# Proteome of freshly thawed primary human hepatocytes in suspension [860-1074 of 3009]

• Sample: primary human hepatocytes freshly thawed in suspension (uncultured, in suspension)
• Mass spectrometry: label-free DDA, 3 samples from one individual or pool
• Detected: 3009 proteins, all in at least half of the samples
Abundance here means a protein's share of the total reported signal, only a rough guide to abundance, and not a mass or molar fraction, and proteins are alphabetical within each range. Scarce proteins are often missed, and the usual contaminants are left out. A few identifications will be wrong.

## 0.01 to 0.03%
• A1BG (Alpha-1B-glycoprotein)
• A1CF (APOBEC1 complementation factor)
• AADAT (Kynurenine/alpha-aminoadipate aminotransferase, mitochondrial)
• AARS1 (Alanine--tRNA ligase, cytoplasmic)
• ABCC2 (ATP-binding cassette sub-family C member 2)
• ABCC6 (ATP-binding cassette sub-family C member 6)
• ABHD10 (Palmitoyl-protein thioesterase ABHD10, mitochondrial)
• ACAD9 (Complex I assembly factor ACAD9, mitochondrial)
• ACLY (ATP-citrate synthase)
• AGT (Angiotensinogen)
• AGXT2 (Alanine--glyoxylate aminotransferase 2, mitochondrial)
• ALDOA (Fructose-bisphosphate aldolase A)
• AMBP (Protein AMBP)
• AMDHD1 (Probable imidazolonepropionase)
• AMT (Aminomethyltransferase, mitochondrial)
• AP2B1 (AP-2 complex subunit beta)
• AP2M1 (AP-2 complex subunit mu)
• AP3B1 (AP-3 complex subunit beta-1)
• APEH (Acylamino-acid-releasing enzyme)
• APOD (Apolipoprotein D)
• APOE (Apolipoprotein E)
• APOL2 (Apolipoprotein L2)
• ARL6IP1 (ADP-ribosylation factor-like protein 6-interacting protein 1)
• ARPC1A (Actin-related protein 2/3 complex subunit 1A)
• ARPC2 (Actin-related protein 2/3 complex subunit 2)
• ATIC (Bifunctional purine biosynthesis protein ATIC)
• ATOX1 (Copper transport protein ATOX1)
• ATP5MJ (ATP synthase F(0) complex subunit j, mitochondrial)
• BANF1 (Barrier-to-autointegration factor)
• BCKDK (Branched-chain alpha-ketoacid dehydrogenase kinase)
• BCL2L13 (Bcl-2-like protein 13)
• BID (BH3-interacting domain death agonist)
• BRAF (Serine/threonine-protein kinase B-raf)
• BTF3 (Transcription factor BTF3)
• C4A (Complement C4-A)
• CALD1 (Caldesmon)
• CAPN5 (Calpain-5)
• CAPNS1 (Calpain small subunit 1)
• CD81 (CD81 antigen)
• CDA (Cytidine deaminase)
• CDC42 (Cell division control protein 42 homolog)
• CGNL1 (Cingulin-like protein 1)
• CHDH (Choline dehydrogenase, mitochondrial)
• CISD2 (CDGSH iron-sulfur domain-containing protein 2)
• CKAP4 (Cytoskeleton-associated protein 4)
• COASY (Bifunctional coenzyme A synthase)
• COPB2 (Coatomer subunit beta')
• COPG1 (Coatomer subunit gamma-1)
• COQ9 (Ubiquinone biosynthesis protein COQ9, mitochondrial)
• CTNNA2 (Catenin alpha-2)
• CTNND1 (Catenin delta-1)
• CYB5R1 (NADH-cytochrome b5 reductase 1)
• CYP2C19 (Cytochrome P450 2C19)
• CYP4F3 (Cytochrome P450 4F3)
• DARS1 (Aspartate--tRNA ligase, cytoplasmic)
• DDB1 (DNA damage-binding protein 1)
• DHCR24 (Delta(24)-sterol reductase)
• DHRS4L2 (Dehydrogenase/reductase SDR family member 4-like 2)
• DHX9 (ATP-dependent RNA helicase A)
• DIABLO (Diablo IAP-binding mitochondrial protein)
• DNAJA1 (DnaJ homolog subfamily A member 1)
• DNPH1 (5-hydroxymethyl-dUMP N-hydrolase)
• DPM1 (Dolichol-phosphate mannosyltransferase subunit 1)
• DPP3 (Dipeptidyl peptidase 3)
• DPYSL2 (Dihydropyrimidinase-related protein 2)
• DSP (Desmoplakin)
• DYNLL2 (Dynein light chain 2, cytoplasmic)
• EFHD1 (EF-hand domain-containing protein D1)
• EIF2A (Eukaryotic translation initiation factor 2A)
• EIF2S3/EIF2S3B (Eukaryotic translation initiation factor 2 subunit 3)
• EIF3A (Eukaryotic translation initiation factor 3 subunit A)
• EIF3M (Eukaryotic translation initiation factor 3 subunit M)
• EIF4E (Eukaryotic translation initiation factor 4E)
• EIF4H (Eukaryotic translation initiation factor 4H)
• EIF5 (Eukaryotic translation initiation factor 5)
• EML4 (Echinoderm microtubule-associated protein-like 4)
• EPRS1 (Bifunctional glutamate/proline--tRNA ligase)
• ESYT1 (Extended synaptotagmin-1)
• EZR (Ezrin)
• FAM162A (Protein FAM162A)
• FDXR (NADPH:adrenodoxin oxidoreductase, mitochondrial)
• FECH (Ferrochelatase, mitochondrial)
• FGB (Fibrinogen beta chain)
• FKBP11 (Peptidyl-prolyl cis-trans isomerase FKBP11)
• G6PC1 (Glucose-6-phosphatase catalytic subunit 1)
• GBP1 (Guanylate-binding protein 1)
• GFPT1 (Glutamine--fructose-6-phosphate aminotransferase [isomerizing] 1)
• GFUS (GDP-L-fucose synthase)
• GIPC2 (PDZ domain-containing protein GIPC2)
• GLRX3 (Glutaredoxin-3)
• GLRX5 (Glutaredoxin-related protein 5, mitochondrial)
• GLYATL1 (Glycine N-acyltransferase-like protein 1)
• GMPPA (Mannose-1-phosphate guanylyltransferase regulatory subunit alpha)
• GPHN (Gephyrin)
• GPX1 (Glutathione peroxidase 1)
• GPX4 (Phospholipid hydroperoxide glutathione peroxidase GPX4)
• GRPEL1 (GrpE protein homolog 1, mitochondrial)
• GSS (Glutathione synthetase)
• HBA1 (Hemoglobin subunit alpha)
• HBB (Hemoglobin subunit beta)
• HEXB (Beta-hexosaminidase subunit beta)
• HIGD1A (HIG1 domain family member 1A, mitochondrial)
• HMGCS1 (Hydroxymethylglutaryl-CoA synthase, cytoplasmic)
• HSD17B2 (17-beta-hydroxysteroid dehydrogenase type 2)
• ILF2 (Interleukin enhancer-binding factor 2)
• ILVBL (2-hydroxyacyl-CoA lyase 2)
• ITIH1 (Inter-alpha-trypsin inhibitor heavy chain H1)
• JUP (Junction plakoglobin)
• KDELR2 (ER lumen protein-retaining receptor 2)
• KPNB1 (Importin subunit beta-1)
• LPCAT3 (Lysophospholipid acyltransferase 5)
• MACROD1 (ADP-ribose glycohydrolase MACROD1)
• MAP2K1 (Dual specificity mitogen-activated protein kinase kinase 1)
• MBL2 (Mannose-binding protein C)
• MCFD2 (Multiple coagulation factor deficiency protein 2)
• MIX23 (Protein MIX23)
• MLEC (Malectin)
• MMAB (Corrinoid adenosyltransferase MMAB)
• MT-CO1 (Cytochrome c oxidase subunit 1)
• MTAP (S-methyl-5'-thioadenosine phosphorylase)
• MTX2 (Metaxin-2)
• MVK (Mevalonate kinase)
• MYO1B (Unconventional myosin-Ib)
• NAMPT (Nicotinamide phosphoribosyltransferase)
• NAXD (ATP-dependent (S)-NAD(P)H-hydrate dehydratase)
• NDRG1 (Protein NDRG1)
• NDUFA6 (NADH dehydrogenase [ubiquinone] 1 alpha subcomplex subunit 6)
• NDUFB9 (NADH dehydrogenase [ubiquinone] 1 beta subcomplex subunit 9)
• NDUFS2 (NADH dehydrogenase [ubiquinone] iron-sulfur protein 2, mitochondrial)
• NDUFS3 (NADH dehydrogenase [ubiquinone] iron-sulfur protein 3, mitochondrial)
• NDUFS6 (NADH dehydrogenase [ubiquinone] iron-sulfur protein 6, mitochondrial)
• NDUFV2 (NADH dehydrogenase [ubiquinone] flavoprotein 2, mitochondrial)
• NECTIN2 (Nectin-2)
• NHERF1 (Na(+)/H(+) exchange regulatory cofactor NHE-RF1)
• NIPSNAP3A (Protein NipSnap homolog 3A)
• NIT1 (Deaminated glutathione amidase)
• NUCB1 (Nucleobindin-1)
• OCIAD1 (OCIA domain-containing protein 1)
• OXA1L (Mitochondrial inner membrane protein OXA1L)
• PAPSS2 (Bifunctional 3'-phosphoadenosine 5'-phosphosulfate synthase 2)
• PARP1 (Poly [ADP-ribose] polymerase 1)
• PCMT1 (Protein-L-isoaspartate(D-aspartate) O-methyltransferase)
• PDLIM1 (PDZ and LIM domain protein 1)
• PEPD (Xaa-Pro dipeptidase)
• PGRMC2 (Membrane-associated progesterone receptor component 2)
• PHKA2 (Phosphorylase b kinase regulatory subunit alpha, liver isoform)
• POFUT1 (GDP-fucose protein O-fucosyltransferase 1)
• PPP1CA (Serine/threonine-protein phosphatase PP1-alpha catalytic subunit)
• PPP2CA (Serine/threonine-protein phosphatase 2A catalytic subunit alpha isoform)
• PRKAR2A (cAMP-dependent protein kinase type II-alpha regulatory subunit)
• PRODH2 (Hydroxyproline dehydrogenase)
• PSMB4 (Proteasome subunit beta type-4)
• PSMB5 (Proteasome subunit beta type-5)
• PSMC6 (26S proteasome regulatory subunit 10B)
• PSMD11 (26S proteasome non-ATPase regulatory subunit 11)
• PSMD2 (26S proteasome non-ATPase regulatory subunit 2)
• PSMD6 (26S proteasome non-ATPase regulatory subunit 6)
• PSMD7 (26S proteasome non-ATPase regulatory subunit 7)
• PTGES2 (Prostaglandin E synthase 2)
• PYGB (Glycogen phosphorylase, brain form)
• QARS1 (Glutamine--tRNA ligase)
• RAB11B (Ras-related protein Rab-11B)
• RAB5C (Ras-related protein Rab-5C)
• RAB7A (Ras-related protein Rab-7a)
• RAD23B (UV excision repair protein RAD23 homolog B)
• RANBP2 (E3 SUMO-protein ligase RanBP2)
• RARS1 (Arginine--tRNA ligase, cytoplasmic)
• RBP5 (Retinol-binding protein 5)
• RER1 (Protein RER1)
• RETSAT (All-trans-retinol 13,14-reductase)
• RHOC (Rho-related GTP-binding protein RhoC)
• RPL13A (Large ribosomal subunit protein uL13)
• RPL19 (Large ribosomal subunit protein eL19)
• RPL28 (Large ribosomal subunit protein eL28)
• RPL32 (Large ribosomal subunit protein eL32)
• RPS15 (Small ribosomal subunit protein uS19)
• RPS26/RPS26P11 (Small ribosomal subunit protein eS26)
• S100A9 (Protein S100-A9)
• SAR1A (Small COPII coat GTPase SAR1A)
• SARS1 (Serine--tRNA ligase, cytoplasmic)
• SDHD (Succinate dehydrogenase [ubiquinone] cytochrome b small subunit, mitochondrial)
• SDSL (Serine dehydratase-like)
• SEC13 (Protein SEC13 homolog)
• SEC24D (Protein transport protein Sec24D)
• SEPTIN7 (Septin-7)
• SERBP1 (SERPINE1 mRNA-binding protein 1)
• SF3B1 (Splicing factor 3B subunit 1)
• SIGMAR1 (Sigma non-opioid intracellular receptor 1)
• SLC39A14 (Metal cation symporter ZIP14)
• SLCO1B1 (Solute carrier organic anion transporter family member 1B1)
• SLIRP (SRA stem-loop-interacting RNA-binding protein, mitochondrial)
• SNX2 (Sorting nexin-2)
• SRPRB (Signal recognition particle receptor subunit beta)
• SSB (Lupus La protein)
• SULT1B1 (Sulfotransferase 1B1)
• SYNCRIP (Heterogeneous nuclear ribonucleoprotein Q)
• TAGLN2 (Transgelin-2)
• TARS1 (Threonine--tRNA ligase 1, cytoplasmic)
• TBCA (Tubulin-specific chaperone A)
• TIMM8A (Mitochondrial import inner membrane translocase subunit Tim8 A)
• TLN1 (Talin-1)
• TMEM97 (Sigma intracellular receptor 2)
• TOMM70 (Mitochondrial import receptor subunit TOM70)
• TPM1 (Tropomyosin alpha-1 chain)
• TPT1 (Translationally-controlled tumor protein)
• TTLL12 (Tubulin--tyrosine ligase-like protein 12)
• TUBA1C (Tubulin alpha-1C chain)
• TXNRD1 (Thioredoxin reductase 1, cytoplasmic)
• UBE2V1 (Ubiquitin-conjugating enzyme E2 variant 1)
• UFL1 (E3 UFM1-protein ligase 1)
• UGGT1 (UDP-glucose:glycoprotein glucosyltransferase 1)
• USP5 (Ubiquitin carboxyl-terminal hydrolase 5)
• VCL (Vinculin)
• YBX1 (Y-box-binding protein 1)
• ZNF638 (Zinc finger protein 638)